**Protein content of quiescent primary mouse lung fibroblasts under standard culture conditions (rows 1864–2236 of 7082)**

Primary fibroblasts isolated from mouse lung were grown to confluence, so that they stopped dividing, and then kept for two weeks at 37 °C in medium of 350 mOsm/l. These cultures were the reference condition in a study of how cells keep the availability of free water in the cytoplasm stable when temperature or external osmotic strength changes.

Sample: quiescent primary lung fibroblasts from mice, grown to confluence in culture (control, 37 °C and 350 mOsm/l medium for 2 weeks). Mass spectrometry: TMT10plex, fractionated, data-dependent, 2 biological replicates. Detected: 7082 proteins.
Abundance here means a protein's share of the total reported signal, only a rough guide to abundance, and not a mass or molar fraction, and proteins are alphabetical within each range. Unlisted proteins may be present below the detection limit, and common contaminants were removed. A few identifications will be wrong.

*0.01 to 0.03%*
symbol	name
Abat	4-aminobutyrate aminotransferase, mitochondrial
Abhd12	Lysophosphatidylserine lipase ABHD12
Abracl	Costars family protein ABRACL
Acox3	Peroxisomal acyl-coenzyme A oxidase 3
Actr10	Actin-related protein 10
Adam10	Disintegrin and metalloproteinase domain-containing protein 10
Adamts2	A disintegrin and metalloproteinase with thrombospondin motifs 2
Agfg1	Arf-GAP domain and FG repeat-containing protein 1
Agk	Acylglycerol kinase, mitochondrial
Agpat4	1-acyl-sn-glycerol-3-phosphate acyltransferase delta
Agps	Alkyldihydroxyacetonephosphate synthase, peroxisomal
Aip	AH receptor-interacting protein
Ak4	Adenylate kinase 4, mitochondrial
Ak5	Adenylate kinase isoenzyme 5
Akr1b10	aldose reductase
Akr7a2	Aflatoxin B1 aldehyde reductase member 2
Alyref	THO complex subunit 4
Ankle2	Ankyrin repeat and LEM domain-containing protein 2
Anln	Anillin
Ap2s1	AP-2 complex subunit sigma
Apool	MICOS complex subunit Mic27
Arhgef40	Rho guanine nucleotide exchange factor 40
Arpc4	Actin-related protein 2/3 complex subunit 4
Arsa	Arylsulfatase A
Ascc3	Activating signal cointegrator 1 complex subunit 3
Atad3a	ATPase family AAA domain-containing protein 3A
Atg7	Ubiquitin-like modifier-activating enzyme ATG7
Atl2	Atlastin-2
Atox1	Copper transport protein ATOX1
Auh	Methylglutaconyl-CoA hydratase, mitochondrial
Bclaf1	Bcl-2-associated transcription factor 1
Bpnt2	Golgi-resident adenosine 3',5'-bisphosphate 3'-phosphatase
Brd4	Bromodomain-containing protein 4
Brk1	Protein BRICK1
Cask	Peripheral plasma membrane protein CASK
Cbx5	Chromobox protein homolog 5
Cd14	Monocyte differentiation antigen CD14
Cd47	Leukocyte surface antigen CD47
Cdc73	Parafibromin
Cgnl1	Cingulin-like protein 1
Chmp3	Charged multivesicular body protein 3
Cnpy2	Protein canopy homolog 2
Cog6	Conserved oligomeric Golgi complex subunit 6
Colec12	Collectin-12
Cotl1	Coactosin-like protein
Cpsf2	Cleavage and polyadenylation specificity factor subunit 2
Cpt1a	Carnitine O-palmitoyltransferase 1, liver isoform
Cryzl1	Quinone oxidoreductase-like protein 1
Cthrc1	Collagen triple helix repeat-containing protein 1
Cyb5a	Cytochrome b5
Cyb5r1	NADH-cytochrome b5 reductase 1
Ddx50	ATP-dependent RNA helicase DDX50
Dennd4c	DENN domain-containing protein 4C
Dis3	Exosome complex exonuclease RRP44
Dkc1	H/ACA ribonucleoprotein complex subunit DKC1
Dock9	Dedicator of cytokinesis 9
Dpf2	Zinc finger protein ubi-d4
Dus3l	tRNA-dihydrouridine(47) synthase [NAD(P)(+)]-like
Dynll2	Dynein light chain 2, cytoplasmic
Eif1	Eukaryotic translation initiation factor 1
Eif3j1/Eif3j2	Eukaryotic translation initiation factor 3 subunit J-A
Eif4a2	Eukaryotic initiation factor 4A-II
Elmo2	Engulfment and cell motility protein 2
Emc8	ER membrane protein complex subunit 8
Ensa	Alpha-endosulfine
Epb41l1	Band 4.1-like protein 1
Epm2aip1	EPM2A-interacting protein 1
Epn2	Epsin-2
Ergic1	Endoplasmic reticulum-Golgi intermediate compartment protein 1
Erh	Enhancer of rudimentary homolog
Exoc1	Exocyst complex component 1
Exoc8	Exocyst complex component 8
Fam50a	Protein FAM50A
Fam98b	Protein FAM98B
Fblim1	Filamin-binding LIM protein 1
Fcsk	L-fucose kinase
Fkbp15	FK506-binding protein 15
Flot1	Flotillin-1
Fmnl3	Formin-like protein 3
Fnta	Protein farnesyltransferase/geranylgeranyltransferase type-1 subunit alpha
Fto	Alpha-ketoglutarate-dependent dioxygenase FTO
Galk2	N-acetylgalactosamine kinase
Gas6	Growth arrest-specific protein 6
Gdf6	Growth/differentiation factor 6
Gid8	Glucose-induced degradation protein 8 homolog
Glipr2	Golgi-associated plant pathogenesis-related protein 1
Glul	Glutamine synthetase
Glyr1	Cytokine-like nuclear factor N-PAC
Gmppa	Mannose-1-phosphate guanylyltransferase regulatory subunit alpha
Gmppb	Mannose-1-phosphate guanylyltransferase catalytic subunit beta
Gnpat	Dihydroxyacetone phosphate acyltransferase
Gnpda2	Glucosamine-6-phosphate deaminase 2
Grsf1	G-rich sequence factor 1
Gsdmd	Gasdermin-D
Hars2	Histidine--tRNA ligase, mitochondrial
Hddc2	5'-deoxynucleotidase HDDC2
Heatr1	HEAT repeat-containing protein 1
Hibadh	3-hydroxyisobutyrate dehydrogenase, mitochondrial
Hnrnph2	Heterogeneous nuclear ribonucleoprotein H2
Hsdl2	Hydroxysteroid dehydrogenase-like protein 2
Hspa12a	Heat shock 70 kDa protein 12A
Htra3	Serine protease HTRA3
Idi1	Isopentenyl-diphosphate Delta-isomerase 1
Ifi202	Interferon-activable protein 202
Igsf8	Immunoglobulin superfamily member 8
Impact	Protein IMPACT
Kctd5	BTB/POZ domain-containing protein KCTD5
Klc4	Kinesin light chain 4
Lactb2	Endoribonuclease LACTB2
Lamp2	Lysosome-associated membrane glycoprotein 2
Lemd2	LEM domain-containing protein 2
Lgmn	Legumain
Llgl1	Lethal(2) giant larvae protein homolog 1
Lmf2	Lipase maturation factor 2
Lpcat3	Lysophospholipid acyltransferase 5
Lrrc8c	Volume-regulated anion channel subunit LRRC8C
Lsm14a	Protein LSM14 homolog A
Ltn1	E3 ubiquitin-protein ligase listerin
Luc7l3	Luc7-like protein 3
Ly75	Lymphocyte antigen 75
Lztfl1	Leucine zipper transcription factor-like protein 1
Magoh/Magohb	Protein mago nashi homolog
Map3k20	Protein kinase domain-containing protein
Map4k4	Mitogen-activated protein kinase kinase kinase kinase 4
Mapre2	Microtubule-associated protein RP/EB family member 2
Mat2a	S-adenosylmethionine synthase isoform type-2
Mccc1	Methylcrotonoyl-CoA carboxylase subunit alpha, mitochondrial
Mcu	Calcium uniporter protein, mitochondrial
Mecr	Enoyl-[acyl-carrier-protein] reductase, mitochondrial
Mrps27	Small ribosomal subunit protein mS27
Myh14	Myosin-14
Myl1/Myl3	Myosin light chain 1/3, skeletal muscle isoform
Naa50	N-alpha-acetyltransferase 50
Naxd	ATP-dependent (S)-NAD(P)H-hydrate dehydratase
Ndufb10	NADH dehydrogenase [ubiquinone] 1 beta subcomplex subunit 10
Nedd1	Protein NEDD1
Nf1	Neurofibromin
Nfkb1	Nuclear factor NF-kappa-B p105 subunit
Nfs1	Cysteine desulfurase
Nit1	Deaminated glutathione amidase
Nmt2	Glycylpeptide N-tetradecanoyltransferase 2
Notch2	Neurogenic locus notch homolog protein 2
Npepl1	Probable aminopeptidase NPEPL1
Nt5dc3	5'-nucleotidase domain-containing protein 3
Nudcd3	NudC domain-containing protein 3
Ociad1	OCIA domain-containing protein 1
Odr4	Protein odr-4 homolog
Ogdhl	2-oxoglutarate dehydrogenase-like, mitochondrial
Ogfr	Opioid growth factor receptor
Osbpl8	Oxysterol-binding protein-related protein 8
Pafah1b2	Platelet-activating factor acetylhydrolase IB subunit alpha2
Paip1	Polyadenylate-binding protein-interacting protein 1
Parn	Poly(A)-specific ribonuclease PARN
Parp4	Protein mono-ADP-ribosyltransferase PARP4
Pcna	Proliferating cell nuclear antigen
Pdcd11	Protein RRP5 homolog
Pdcd4	Programmed cell death protein 4
Pdcl3	Phosducin-like protein 3
Pef1	Peflin
Pfdn1	Prefoldin subunit 1
Pfdn6	Prefoldin subunit 6
Pfn2	Profilin-2
Phldb1	Pleckstrin homology-like domain family B member 1
Phyh	Phytanoyl-CoA dioxygenase, peroxisomal
Pi4k2a	Phosphatidylinositol 4-kinase type 2-alpha
Plcl1	Inactive phospholipase C-like protein 1
Plpbp	Pyridoxal phosphate homeostasis protein
Pmpcb	Mitochondrial-processing peptidase subunit beta
Polr2b	DNA-directed RNA polymerase II subunit RPB2
Ppm1a	Protein phosphatase 1A
Ppm1f	Protein phosphatase 1F
Ppp6c	Serine/threonine-protein phosphatase 6 catalytic subunit
Ppwd1	Peptidylprolyl isomerase domain and WD repeat-containing protein 1
Preb	Guanine nucleotide-exchange factor SEC12
Prorsd1	Prolyl-tRNA synthetase associated domain-containing protein 1
Prpf31	U4/U6 small nuclear ribonucleoprotein Prp31
Prrc2a	Protein PRRC2A
Psmb6	Proteasome subunit beta type-6
Ptges2	Prostaglandin E synthase 2
Ptk2	Focal adhesion kinase 1
Ptpa	Serine/threonine-protein phosphatase 2A activator
Ptrh2	Peptidyl-tRNA hydrolase 2, mitochondrial
Pxn	Paxillin
Qdpr	Dihydropteridine reductase
Rab11fip1	Rab11 family-interacting protein 1
Rab11fip5	Rab11 family-interacting protein 5
Rab12	Ras-related protein Rab-12
Rab21	Ras-related protein Rab-21
Rab34	Ras-related protein Rab-34
Rabgef1	Rab5 GDP/GTP exchange factor
Rabggta	Geranylgeranyl transferase type-2 subunit alpha
Rabl6	Rab-like protein 6
Raly	RNA-binding protein Raly
Ranbp3	Ran-binding protein 3
Raver1	Ribonucleoprotein PTB-binding 1
Rbm10	RNA-binding protein 10
Rbpj	Recombining binding protein suppressor of hairless
Rcor1	REST corepressor 1
Rexo2	Oligoribonuclease, mitochondrial
Rida	2-iminobutanoate/2-iminopropanoate deaminase
Ripor1	Rho family-interacting cell polarization regulator 1
Rpa3	Replication protein A 14 kDa subunit
Rpl21	Large ribosomal subunit protein eL21
Rps26	Small ribosomal subunit protein eS26
Rras2	Ras-related protein R-Ras2
S100a4	Protein S100-A4
Sbf1	Myotubularin-related protein 5
Scrn1	Secernin-1
Sdf2	Stromal cell-derived factor 2
Sec62	Translocation protein SEC62
Sel1l	Protein sel-1 homolog 1
Selenoh	Selenoprotein H
Sema3a	Semaphorin-3A
Sephs1	Selenide, water dikinase 1
Sf3a2	Splicing factor 3A subunit 2
Sgpl1	Sphingosine-1-phosphate lyase 1
Sh3glb2	Endophilin-B2
Shroom2	Protein Shroom2
Shroom3	Protein Shroom3
Sik3	Serine/threonine-protein kinase SIK3
Sin3a	Paired amphipathic helix protein Sin3a
Slain2	SLAIN motif-containing protein 2
Slc38a10	Solute carrier family 38 member 10
Slc4a7	Anion exchange protein
Smc2	Structural maintenance of chromosomes protein 2
Smoc1	SPARC-related modular calcium-binding protein 1
Snap47	Synaptosomal-associated protein 47
Spart	Spartin
Sptlc2	Serine palmitoyltransferase 2
Sqle	Squalene monooxygenase
Src	Proto-oncogene tyrosine-protein kinase Src
Srgap2	SLIT-ROBO Rho GTPase-activating protein 2
Srsf10	Serine/arginine-rich splicing factor 10
Srsf9	Serine/arginine-rich splicing factor 9
Ssr4	Translocon-associated protein subunit delta
Stam	Signal transducing adapter molecule 1
Stk39	STE20/SPS1-related proline-alanine-rich protein kinase
Strip1	Striatin-interacting protein 1
Stx12	Syntaxin-12
Stx7	Syntaxin-7
Sumf2	Inactive C-alpha-formylglycine-generating enzyme 2
Sun2	SUN domain-containing protein 2
Supt5h	Transcription elongation factor SPT5
Svep1	Sushi, von Willebrand factor type A, EGF and pentraxin domain-containing protein 1
Tbc1d1	TBC1 domain family member 1
Tbc1d9b	TBC1 domain family member 9B
Tcaf2	TRPM8 channel-associated factor 2
Tead1	Transcriptional enhancer factor TEF-1
Tgfb2	Transforming growth factor beta-2 proprotein
Tgfb3	Transforming growth factor beta-3 proprotein
Thoc1	THO complex subunit 1
Thyn1	Thymocyte nuclear protein 1
Timm13	Mitochondrial import inner membrane translocase subunit Tim13
Tmed4	Transmembrane emp24 domain-containing protein 4
Tmem263	Transmembrane protein 263
Tmlhe	Trimethyllysine dioxygenase, mitochondrial
Tollip	Toll-interacting protein
Tp53bp1	TP53-binding protein 1
Tradd	Tumor necrosis factor receptor type 1-associated DEATH domain protein
Trappc11	Trafficking protein particle complex subunit 11
Trappc3	Trafficking protein particle complex subunit 3
Tsfm	Elongation factor Ts, mitochondrial
Tsn	Translin
Tubg1/Tubg2	Tubulin gamma-1 chain
U2surp	U2 snRNP-associated SURP motif-containing protein
Ube3c	Ubiquitin-protein ligase E3C
Ube4b	Ubiquitin conjugation factor E4 B
Uggt2	UDP-glucose:glycoprotein glucosyltransferase 1
Unc5b	Netrin receptor UNC5B
Upf2	Regulator of nonsense transcripts 2
Usp4	Ubiquitin carboxyl-terminal hydrolase 4
Vac14	Protein VAC14 homolog
Vamp7	Vesicle-associated membrane protein 7
Vps29	Vacuolar protein sorting-associated protein 29
Vps33b	Vacuolar protein sorting-associated protein 33B
Vps35l	VPS35 endosomal protein-sorting factor-like
Vta1	Vacuolar protein sorting-associated protein VTA1 homolog
Vwa1	von Willebrand factor A domain-containing protein 1
Wasf2	Actin-binding protein WASF2
Wdr48	WD repeat-containing protein 48
Wnk1	Serine/threonine-protein kinase WNK1
Ybx1	Y-box-binding protein 1
Ylpm1	YLP motif-containing protein 1
Znf638	Zinc finger protein 638

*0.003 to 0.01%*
gene name	description
Acad10	Acyl-CoA dehydrogenase family member 10
Adprh	ADP-ribosylhydrolase ARH1
Ankrd50	Ankyrin repeat domain 50
Arfip2	Arfaptin-2
Arhgef2	Rho guanine nucleotide exchange factor 2
Bag2	BAG family molecular chaperone regulator 2
Brox	BRO1 domain-containing protein BROX
Cc2d1a	Coiled-coil and C2 domain-containing protein 1A
Cd9	CD9 antigen
Cds2	Phosphatidate cytidylyltransferase 2
Cnnm4	Metal transporter CNNM4
Crip2	Cysteine-rich protein 2
Csnk2b	Casein kinase II subunit beta
Cstf2	BetaCstF-64 variant 3
Ctnnbl1	Beta-catenin-like protein 1
Cyrib	CYFIP-related Rac1 interactor B
Dctn6	Dynactin subunit 6
Dock7	Dedicator of cytokinesis protein 7
Eif2b3	Translation initiation factor eIF2B subunit gamma
Eloc	Elongin-C
Epdr1	Mammalian ependymin-related protein 1
Erbin	Erbin
Fhl3	Four and a half LIM domains protein 3
Fip1l1	Pre-mRNA 3'-end-processing factor FIP1
Fndc3a	Fibronectin type-III domain-containing protein 3A
Gcsh	Glycine cleavage system H protein, mitochondrial
Gk/Gk2	Glycerol kinase
Golga2	Golgin A2
Gusb	Beta-glucuronidase
Hmbs	Porphobilinogen deaminase
Hmox2	Heme oxygenase 2
Hsbp1	Heat shock factor-binding protein 1
Hspb8	Heat shock protein beta-8
Impdh1	Inosine-5'-monophosphate dehydrogenase 1
Inpp1	Inositol polyphosphate 1-phosphatase
Ist1	IST1 homolog
Kif1c	Kinesin-like protein KIF1C
L3hypdh	Trans-L-3-hydroxyproline dehydratase
Mad1l1	Mitotic spindle assembly checkpoint protein MAD1
Man2c1	Alpha-mannosidase 2C1
Mgll	Monoglyceride lipase
Mlkl	Mixed lineage kinase domain-like protein
Mta1	Metastasis-associated protein MTA1
Mtx1	Metaxin-1
Naa25	N-alpha-acetyltransferase 25, NatB auxiliary subunit
Ncstn	Nicastrin
Ndufa10	NADH dehydrogenase [ubiquinone] 1 alpha subcomplex subunit 10, mitochondrial
Nek7	Serine/threonine-protein kinase Nek7
Nipsnap1	Protein NipSnap homolog 1
Nme1	Nucleoside diphosphate kinase A
Nol6	Nucleolar protein 6
Nqo1	NAD(P)H dehydrogenase [quinone] 1
Nt5c	5'(3')-deoxyribonucleotidase, cytosolic type
Nup85	Nuclear pore complex protein Nup85
Nup88	Nuclear pore complex protein Nup88
P3h4	Endoplasmic reticulum protein SC65
Papola	Poly(A) polymerase alpha
Pdcl	Phosducin-like protein
Pdgfd	Platelet-derived growth factor D
Pfdn4	Prefoldin subunit 4
Plekho2	Pleckstrin homology domain-containing family O member 2
Plrg1	Pleiotropic regulator 1
Polb	DNA polymerase beta
Ppm1g	Protein phosphatase 1G
Rbbp6	E3 ubiquitin-protein ligase RBBP6
Rela	Transcription factor p65
Rpl6	Large ribosomal subunit protein eL6
Slc25a20	Mitochondrial carnitine/acylcarnitine carrier protein
Sord	Sorbitol dehydrogenase
Spcs1	Signal peptidase complex subunit 1
Srsf5	Serine/arginine-rich splicing factor 5
Stk4	Serine/threonine-protein kinase 4
Stxbp3	Syntaxin-binding protein 3
Supt6h	Transcription elongation factor SPT6
Tatdn1	Deoxyribonuclease TATDN1
Thbd	Thrombomodulin
Tial1	Nucleolysin TIAR
Tmem165	Putative divalent cation/proton antiporter TMEM165
Tpp1	Tripeptidyl-peptidase 1
Trim56	E3 ubiquitin-protein ligase TRIM56
Trio	Triple functional domain protein
Tubgcp3	Gamma-tubulin complex component 3
Uchl1	Ubiquitin carboxyl-terminal hydrolase isozyme L1
Upk3b	Uroplakin-3b
Usp19	Ubiquitin carboxyl-terminal hydrolase 19
Vps45	Vacuolar protein sorting-associated protein 45
Wdr81	WD repeat-containing protein 81
Yme1l1	ATP-dependent zinc metalloprotease YME1L1
Zc2hc1a	Zinc finger C2HC domain-containing protein 1A